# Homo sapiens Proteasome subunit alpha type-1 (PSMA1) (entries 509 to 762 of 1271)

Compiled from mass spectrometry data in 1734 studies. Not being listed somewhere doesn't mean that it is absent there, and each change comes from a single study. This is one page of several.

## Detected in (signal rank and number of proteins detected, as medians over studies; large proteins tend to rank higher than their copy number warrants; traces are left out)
- SK-N-BE(2) cells (Homo sapiens with Human alphaherpesvirus 3) | rank 510 of 5600 (1 study)
- KCNR cells | rank 640 of 8700 (1 study)
- colon | rank 410 of 3500 (10 studies, middle half 360 to 610)
- BxPC-3 cells | rank 400 of 3300 (3 studies, 330 to 400)
- MDA-MB-436 cells | rank 280 of 1600 (1 study)
- SK-N-SH cells (Homo sapiens with West Nile virus) | rank 390 of 3200 (1 study)
- breast tumor | rank 390 of 3200 (9 studies, middle half 370 to 450)
- trophoblast stem cells | rank 500 of 5200 (2 studies, 320 to 670)
- fibroblasts (Homo sapiens with Human betaherpesvirus 5) | rank 570 of 6900 (1 study)
- CD3+ T cells | rank 390 of 3100 (1 study)
- UM-UC-3 cells | rank 450 of 4100 (2 studies, 390 to 510)
- carotid atherosclerotic plaque | rank 380 of 3000 (2 studies, 360 to 400)
- peripheral blood leukemia cells | rank 530 of 5600 (3 studies, 490 to 560)
- SK-N-SH cells | rank 400 of 3300 (1 study)
- NCI-H660 cells | rank 680 of 9500 (1 study)
- lung microvascular endothelial cells | rank 480 of 4600 (1 study)
- myoblasts | rank 360 of 2700 (2 studies, 360 to 370)
- conventional CD4+ T cells | rank 380 of 3000 (1 study)
- ventricular zone | rank 360 of 2600 (1 study)
- IMR-32 cells | rank 400 of 3200 (1 study)
- melanoma tumor | rank 370 of 2700 (1 study)
- Kasumi-1 cells | rank 480 of 4500 (3 studies, 220 to 590)
- neural stem cell spheroids | rank 360 of 2600 (1 study)
- urothelial tumor cells | rank 430 of 3700 (1 study)
- HFFF-TERT fibroblasts (Homo sapiens with Human betaherpesvirus 5) | rank 590 of 7000 (2 studies, 280 to 910)
- SCC13 cells | rank 470 of 4400 (1 study)
- HCC827 cells | rank 480 of 4500 (2 studies, 280 to 680)
- skull | rank 460 of 4200 (2 studies, 360 to 560)
- SUP-T1 cells | rank 370 of 2700 (2 studies, 290 to 450)
- MM.1S cells | rank 540 of 5600 (8 studies, middle half 330 to 660)
- hCMEC/D3 cells | rank 530 of 5500 (2 studies, 380 to 680)
- Caki-1 cells | rank 340 of 2200 (3 studies, 220 to 490)
- NALM-6 cells | rank 650 of 8100 (1 study)
- Huh7 cells (Homo sapiens with MERS coronavirus) | rank 600 of 6900 (1 study)
- COR-L24 cells | rank 670 of 8500 (1 study)
- bone marrow plasma cells | rank 510 of 4900 (2 studies, 250 to 770)
- CHP-212 cells | rank 320 of 1900 (1 study)
- peripheral blood AML blasts | rank 540 of 5500 (1 study)
- urothelial cells (Homo sapiens with BK polyomavirus) | rank 630 of 7500 (1 study)
- SNU-387 cells | rank 580 of 6300 (2 studies, 280 to 880)
- MDA-MB-231-LM2 cells | rank 540 of 5600 (1 study)
- skin epidermis | rank 110 of 240 (1 study)
- KKU-100 cells | rank 82 of 130 (1 study)
- Burkitt lymphoma tumor | rank 510 of 4900 (1 study)
- HEK293T cells (Homo sapiens with Severe acute respiratory syndrome coronavirus 2) | rank 530 of 5200 (1 study)
- lung | rank 420 of 3200 (10 studies, middle half 310 to 490)
- TEX cells | rank 600 of 6800 (1 study)
- GSC456 glioblastoma stem cells | rank 610 of 7000 (1 study)
- bone marrow mesenchymal stromal cells | rank 510 of 4800 (2 studies, 480 to 540)
- SU.86.86 cells | rank 650 of 7900 (1 study)
- UPMM3 cells | rank 420 of 3200 (1 study)
- SCC-25 cells | rank 420 of 3300 (1 study)
- SK-N-SH cells (Homo sapiens with Japanese encephalitis virus) | rank 420 of 3200 (1 study)
- thyroid gland | rank 460 of 4000 (3 studies, 280 to 800)
- exocrine pancreas parenchyma | rank 370 of 2500 (1 study)
- KYSE-270 cells | rank 670 of 8300 (1 study)
- urothelial cells | rank 640 of 7500 (1 study)
- QH cells | rank 440 of 3500 (1 study)
- AMO-1 cells | rank 470 of 3900 (2 studies, 200 to 740)
- right atrium | rank 540 of 5200 (2 studies, 480 to 600)
- foreskin fibroblasts | rank 410 of 3000 (3 studies, 230 to 830)
- regulatory T cells | rank 420 of 3100 (1 study)
- umbilical cord blood | rank 350 of 2200 (1 study)
- ECRF24 cells | rank 430 of 3300 (1 study)
- cytotrophoblast progenitor cells | rank 400 of 2900 (1 study)
- MRC-5 cells (Homo sapiens with Simian adenovirus Y25 with Severe acute respiratory syndrome coronavirus 2) | rank 580 of 5900 (1 study)
- skin-derived mast cells | rank 480 of 4100 (1 study)
- pancreatic tumor | rank 540 of 5100 (4 studies, 360 to 650)
- iPSC-derived cardiomyocytes | rank 510 of 4600 (8 studies, middle half 400 to 680)
- Purkinje cells | rank 440 of 3400 (1 study)
- TT cells | rank 680 of 8100 (1 study)
- pancreatic cancer cell lines | rank 450 of 3500 (1 study)
- thrombus | rank 320 of 1800 (2 studies, 190 to 450)
- KGN cells | rank 480 of 4100 (3 studies, 480 to 710)
- small intestine epithelium | rank 230 of 890 (1 study)
- MCF10A cells | rank 440 of 3400 (11 studies, middle half 310 to 500)
- mammary epithelial and breast cancer cell lines | rank 500 of 4300 (1 study)
- testicular peritubular cells | rank 380 of 2600 (2 studies, 320 to 450)
- jejunal enterocytes | rank 600 of 6200 (1 study)
- UMRC-2 cells | rank 370 of 2400 (1 study)
- cardiac fibroblasts | rank 430 of 3200 (2 studies, 400 to 470)
- SEM cells | rank 690 of 8100 (1 study)
- IMR-90 cells | rank 660 of 7500 (1 study)
- EBC-1 cells | rank 540 of 5000 (2 studies, 210 to 880)
- TIG-3 cells | rank 630 of 6700 (1 study)
- neutrophils | rank 420 of 2900 (5 studies, 140 to 540)
- HEK293A cells | rank 510 of 4400 (1 study)
- colon cancer cells | rank 600 of 6100 (1 study)
- jejunal mucosa | rank 620 of 6400 (1 study)
- 2-cell embryo | rank 610 of 6100 (1 study)
- temporal artery | rank 510 of 4200 (1 study)
- BT12 cells | rank 380 of 2400 (1 study)
- OVCAR-3 cells | rank 680 of 7300 (3 studies, 200 to 1100)
- HGEK-16 gingival keratinocytes (Homo sapiens with Aggregatibacter actinomycetemcomitans) | rank 460 of 3300 (1 study)
- bronchoalveolar lavage fluid | rank 340 of 1800 (5 studies, 230 to 850)
- colorectal tumor | rank 500 of 4000 (5 studies, 340 to 1200)
- OSU-CLL cells | rank 230 of 840 (1 study)
- pluripotent stem cell-derived neurons | rank 510 of 4100 (1 study)
- LUHMES cells | rank 550 of 4700 (2 studies, 480 to 620)
- NUGC cells | rank 380 of 2200 (1 study)
- lung airway cells | rank 310 of 1500 (1 study)
- blastocyst | rank 610 of 5800 (1 study)
- liver | rank 550 of 4700 (21 studies, middle half 460 to 740)
- SNU-475 cells | rank 260 of 1000 (1 study)
- myotubes | rank 400 of 2500 (3 studies, 330 to 770)
- 3D intestinal model | rank 260 of 1100 (1 study)
- cardiac organoids | rank 580 of 5200 (2 studies, 440 to 720)
- SK-N-SH cells (Homo sapiens with Severe acute respiratory syndrome coronavirus 2) | rank 550 of 4600 (1 study)
- HGEK-16 gingival keratinocytes (Homo sapiens with Aggregatibacter aphrophilus) | rank 470 of 3300 (1 study)
- MKN cells | rank 380 of 2200 (1 study)
- MRC-5 cells | rank 480 of 3500 (3 studies, 480 to 570)
- 1BR3-hTERT cells | rank 700 of 7400 (1 study)
- 786-O cells | rank 330 of 1600 (3 studies, 300 to 350)
- iPSC-derived macrophages | rank 550 of 4500 (4 studies, 380 to 760)
- germinal vesicle oocytes | rank 630 of 6000 (1 study)
- embryoid bodies | rank 690 of 7200 (1 study)
- HGEK-16 gingival keratinocytes (Homo sapiens with Aggregatibacter aphrophilus with Aggregatibacter actinomycetemcomitans) | rank 470 of 3300 (1 study)
- iPSC-derived neural cells | rank 740 of 8300 (1 study)
- menstrual blood-derived mesenchymal stem cells | rank 290 of 1300 (1 study)
- subcutaneous adipose tissue | rank 450 of 3100 (4 studies, 240 to 980)
- NBL-S cells | rank 510 of 3900 (1 study)
- ocular surface | rank 330 of 1600 (1 study)
- CD34+ bone marrow cells | rank 530 of 4100 (1 study)
- neural retina | rank 230 of 810 (1 study)
- HCCLM3 cells | rank 630 of 5800 (1 study)
- HepaRG cells | rank 390 of 2200 (3 studies, 340 to 470)
- trophectoderm stem cells | rank 450 of 3000 (1 study)
- WI-38 cells | rank 420 of 2500 (1 study)
- soleus muscle | rank 570 of 4700 (2 studies, 320 to 810)
- acute myeloid leukemia cells | rank 540 of 4300 (1 study)
- ReN-derived astrocytes | rank 400 of 2300 (1 study)
- kidney | rank 430 of 2700 (10 studies, middle half 370 to 580)
- patient-derived tumoroids | rank 680 of 6600 (1 study)
- low-density neutrophils | rank 480 of 3200 (1 study)
- HGEK-16 gingival keratinocytes | rank 470 of 3100 (1 study)
- hepatocytes | rank 500 of 3500 (7 studies, 260 to 780)
- NCI-H1650 cells | rank 490 of 3300 (1 study)
- cortical neurons | rank 390 of 2200 (1 study)
- neuroblastoma cells | rank 340 of 1600 (3 studies, 210 to 910)
- tear fluid and conjunctival cells | rank 280 of 1100 (1 study)
- MNT-1 cells | rank 650 of 5800 (2 studies, 250 to 1000)
- bone marrow reticulocytes | rank 360 of 1700 (1 study)
- colon mucosa | rank 520 of 3700 (4 studies, 480 to 630)
- RH36 cells | rank 560 of 4300 (1 study)
- renal proximal tubular epithelial cells | rank 750 of 7500 (1 study)
- occipital artery | rank 560 of 4200 (1 study)
- hippocampal graft (Homo sapiens with Mus musculus) | rank 750 of 7600 (1 study)
- BT-549 cells | rank 660 of 5900 (4 studies, 490 to 790)
- HK-2 cells | rank 590 of 4600 (2 studies, 380 to 800)
- N/TERT-1 keratinocytes | rank 720 of 6900 (1 study)
- tonsil | rank 520 of 3600 (2 studies, 340 to 700)
- trigeminal ganglion | rank 410 of 2300 (1 study)
- RCC4 cells | rank 690 of 6300 (1 study)
- Huh7 cells (Homo sapiens with Zika virus) | rank 370 of 1800 (1 study)
- SeAx cells | rank 510 of 3500 (1 study)
- gingival crevicular fluid | rank 260 of 880 (1 study)
- internal thoracic artery endothelial cells | rank 480 of 3000 (1 study)
- retinal pigment epithelium | rank 740 of 7100 (1 study)
- AC16 cells (Homo sapiens with Severe acute respiratory syndrome coronavirus 2) | rank 580 of 4400 (1 study)
- pancreas | rank 440 of 2600 (7 studies, 54 to 620)
- 3D intestinal model (Homo sapiens with Entamoeba histolytica) | rank 310 of 1200 (1 study)
- hepatocyte-like cells | rank 500 of 3300 (1 study)
- pancreatic cancer cells | rank 700 of 6300 (3 studies, 290 to 740)
- prostate | rank 450 of 2500 (3 studies, 130 to 820)
- brain | rank 620 of 4700 (5 studies, 520 to 2500)
- RMG-1 cells | rank 450 of 2500 (1 study)
- renal proximal tubular epithelial cells (Homo sapiens with BK polyomavirus) | rank 780 of 7500 (1 study)
- urothelial tumoroids | rank 560 of 3800 (1 study)
- mesenchymal stem cells | rank 630 of 4800 (4 studies, 390 to 910)
- Tig120 fibroblasts | rank 530 of 3500 (1 study)
- semen | rank 320 of 1300 (2 studies, 240 to 410)
- distal colon | rank 360 of 1600 (1 study)
- osteosarcoma cells | rank 770 of 7100 (1 study)
- Hs 578T cells | rank 690 of 5600 (2 studies, 670 to 700)
- kidney cortex | rank 510 of 3100 (3 studies, 300 to 810)
- podocytes | rank 470 of 2700 (2 studies, 460 to 490)
- frontal cortex | rank 540 of 3500 (6 studies, 350 to 1800)
- skeletal muscle organoids | rank 280 of 920 (1 study)
- SK-BR-3 cells | rank 690 of 5600 (3 studies, 660 to 1000)
- MO3.13 cells | rank 390 of 1800 (4 studies, 200 to 590)
- Huh7 cells (Homo sapiens with Poliovirus) | rank 390 of 1800 (1 study)
- drain fluid | rank 360 of 1500 (1 study)
- nasal secretions | rank 350 of 1400 (1 study)
- ovarian carcinoma | rank 620 of 4400 (1 study)
- proximal colon | rank 370 of 1600 (1 study)
- H1975 cells | rank 510 of 3000 (1 study)
- endometrial stromal cells | rank 340 of 1300 (1 study)
- skeletal muscle fibers | rank 440 of 2200 (7 studies, 310 to 870)
- BeWo b30 cells | rank 600 of 4000 (1 study)
- Huh-7 Lunet cells | rank 490 of 2700 (1 study)
- testis | rank 590 of 3900 (2 studies, 550 to 630)
- HMC3 cells | rank 850 of 8100 (2 studies, 330 to 1400)
- air-liquid interface bronchial epithelial cultures (Homo sapiens with Rhinovirus C) | rank 420 of 1900 (1 study)
- NLF cells | rank 570 of 3600 (1 study)
- fibroblastic foci | rank 430 of 2000 (2 studies, 400 to 450)
- Panc 10.05 cells | rank 700 of 5500 (1 study)
- granulosa cells | rank 600 of 4000 (4 studies, 270 to 890)
- left ventricle myocardium | rank 490 of 2700 (3 studies, 460 to 1000)
- uterine fluid | rank 470 of 2400 (1 study)
- adipose-derived stem cells | rank 530 of 3100 (1 study)
- brown adipocytes | rank 530 of 3100 (1 study)
- A549-hACE2 cells (Homo sapiens with Severe acute respiratory syndrome coronavirus 2) | rank 780 of 6700 (1 study)
- terminal ileum | rank 370 of 1500 (1 study)
- sonicate fluid | rank 410 of 1900 (2 studies, 380 to 450)
- glomerulus | rank 410 of 1800 (5 studies, 410 to 830)
- dental pulp stem cells | rank 640 of 4400 (1 study)
- placenta | rank 380 of 1600 (3 studies, 330 to 520)
- SUIT-2.028 cells | rank 400 of 1700 (1 study)
- CA1 region of hippocampus | rank 700 of 5300 (1 study)
- seminal vesicle | rank 410 of 1800 (1 study)
- amygdala | rank 400 of 1700 (1 study)
- A549-hACE2 cells | rank 790 of 6700 (1 study)
- retina | rank 620 of 4100 (2 studies, 330 to 910)
- heart | rank 510 of 2800 (5 studies, 380 to 630)
- C3A cells | rank 570 of 3400 (1 study)
- NCI-H1568 cells | rank 820 of 7200 (1 study)
- kidney organoids | rank 610 of 3800 (2 studies, 420 to 800)
- HCC38 cells | rank 300 of 960 (1 study)
- perirhinal cortex | rank 690 of 4900 (1 study)
- KM12 cells | rank 730 of 5500 (2 studies, 720 to 730)
- wound fluid | rank 270 of 750 (1 study)
- follicular fluid | rank 310 of 980 (1 study)
- bronchoalveolar lavage fluid (Homo sapiens with Severe acute respiratory syndrome coronavirus 2) | rank 270 of 720 (1 study)
- monocyte-derived dendritic cells | rank 460 of 2100 (1 study)
- amnion | rank 460 of 2100 (1 study)
- frontal lobe | rank 550 of 3000 (1 study)
- liver spheroids | rank 620 of 3700 (2 studies, 350 to 880)
- ML-2 cells | rank 770 of 5800 (1 study)
- esophagus | rank 590 of 3400 (5 studies, 270 to 900)
- giant cell tumor of bone cells | rank 850 of 7000 (1 study)
- intracranial artery | rank 210 of 420 (1 study)
- surgical drain fluid | rank 420 of 1700 (1 study)
- hepatic stellate cells | rank 820 of 6400 (1 study)
- gingival fibroblasts (Homo sapiens with Human alphaherpesvirus 1) | rank 740 of 5200 (1 study)
- vagina (microbial community with Homo sapiens) | rank 240 of 520 (1 study)
- BPH1 cells | rank 410 of 1600 (1 study)
- entorhinal cortex | rank 720 of 4800 (1 study)
- stem cell-derived islets | rank 710 of 4700 (1 study)
- mural thrombus | rank 440 of 1700 (1 study)
- olfactory mucosa | rank 600 of 3300 (1 study)
- nasal mucosa | rank 520 of 2400 (2 studies, 490 to 540)
- MEL202 R625G-DEG cells | rank 940 of 7900 (1 study)
- HFE cells | rank 430 of 1700 (1 study)
- SK-MEL-239 cells | rank 720 of 4700 (1 study)
- MDA-MB-435 cells | rank 480 of 2000 (1 study)
- osteoblasts | rank 890 of 7100 (1 study)
- neuroepithelial stem cells | rank 600 of 3200 (1 study)
- AML cells | rank 810 of 5800 (4 studies, 140 to 1200)
- SW1710 cells | rank 540 of 2500 (1 study)
- blood platelets | rank 540 of 2600 (4 studies, 350 to 840)
- lung alveoli | rank 440 of 1700 (1 study)
- myocardium | rank 580 of 2800 (1 study)
- lymph | rank 170 of 250 (1 study)
- esophageal epithelium | rank 550 of 2500 (1 study)